== Equus caballus PRRX1 (Paired related homeobox 1) [F6WAC4] ==

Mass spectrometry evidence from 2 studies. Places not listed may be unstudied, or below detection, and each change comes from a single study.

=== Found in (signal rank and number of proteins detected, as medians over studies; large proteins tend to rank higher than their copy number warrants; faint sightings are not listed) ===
superficial digital flexor tendon	#1900 of 4600 (1 study)
common digital extensor tendon	#1800 of 3800 (1 study)
myofibroblasts	#1800 of 3200 (1 study)
deep digital flexor tendon	#2000 of 3900 (1 study)